# Arabidopsis thaliana PES Pescadillo homolog

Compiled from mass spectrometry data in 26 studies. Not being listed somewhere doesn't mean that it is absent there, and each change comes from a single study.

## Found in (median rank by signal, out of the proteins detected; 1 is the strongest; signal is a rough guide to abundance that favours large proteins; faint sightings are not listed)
* mature pollen | rank 830 of 3700 (1 study)
* embryo | rank 640 of 1900 (1 study)
* cultured cells | rank 2100 of 3500 (3 studies, 1600 to 3800)
* cell suspension culture | rank 2700 of 4800 (1 study)
* seedling | rank 2700 of 4900 (5 studies, 2000 to 3100)
* root | rank 3400 of 7600 (3 studies, 2500 to 4500)
* whole plant | rank 3300 of 4900 (3 studies, 2000 to 3400)
* seed | rank 4200 of 7800 (1 study)

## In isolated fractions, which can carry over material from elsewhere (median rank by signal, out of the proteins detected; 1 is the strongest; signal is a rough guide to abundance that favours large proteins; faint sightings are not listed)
* inflorescence, nuclei-enriched extract | rank 510 of 3200 (1 study)
* cultured cells, clathrin-coated vesicles | rank 630 of 3400 (1 study)
* cell suspension culture, soluble fraction | rank 850 of 6000 (1 study)
* root, plasma membrane | rank 1000 of 4800 (1 study)

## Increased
* phosphate vs phosphate-starved [Arabidopsis thaliana suspension cell cultures]: 3.2x (n=4)
* phosphite vs phosphate-starved [Arabidopsis thaliana suspension cell cultures]: 2.5x (n=4)
* proUBQ10::sfGFP-MfnG (OMY-producing) vs wild type [shoots of 14-day-old Arabidopsis thaliana seedlings grown on MS Gelzan plates]: 2.8x (n=3)

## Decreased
* Cvi-0 vs Col-0, imbibed seeds, monosomal fraction [seeds of Arabidopsis thaliana accession Cvi-0 vs seeds of Arabidopsis thaliana accession Col-0]: 9.5x (n=3)
* Cvi-0 vs Col-0, imbibed seeds, polysomal fraction [seeds of Arabidopsis thaliana accession Cvi-0 vs seeds of Arabidopsis thaliana accession Col-0]: 2.5x (n=3)
* light-grown vs dark-grown [Arabidopsis thaliana cell suspension cultures]: 2x (n=4)
* carbon starvation vs control with carbon [Arabidopsis thaliana Col-0 plants]: 1.8x (n=4)
* carbon starvation vs control with carbon, in atg5 knockout [Arabidopsis thaliana plants]: quantified only in atg5 control (n=4)
* nitrogen starvation vs control with nitrogen, in atg7 knockout [Arabidopsis thaliana plants]: 4.1x (n=4)
* nitrogen starvation vs control with nitrogen, in atg8 nine-gene mutant [Arabidopsis thaliana plants]: 5.5x (n=4)

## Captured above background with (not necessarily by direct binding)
* SPL-GFP anti-GFP pull-down vs input [anti-GFP pull-downs from nuclear extracts of induced inflorescences of Arabidopsis thaliana pSPL:SPL-GFP pAP1:AP1-GR ap1 cal plants at 9 days after induction vs nuclear extracts of induced inflorescences of Arabidopsis thaliana pSPL:SPL-GFP pAP1:AP1-GR ap1 cal plants at 9 days after induction]: 5.5x (n=4)
* VRN1-FLAG line #24 IP vs IP in wild type without the transgene [anti-FLAG immunoprecipitates from crosslinked nuclei of Arabidopsis thaliana seedlings]: 3.5x (n=2)
* VRN1-FLAG line #37 IP vs IP in wild type without the transgene [anti-FLAG immunoprecipitates from crosslinked nuclei of Arabidopsis thaliana seedlings]: 5.5x (n=2)
* TurboID-ROP6 pull-down vs TurboID-YFP alone, both IAA-treated [streptavidin pull-downs from 7-day-old Arabidopsis thaliana seedlings expressing TurboID-Venus-ROP6 vs streptavidin pull-downs from 7-day-old Arabidopsis thaliana seedlings expressing TurboID-YFP]: 5.1x (n=3)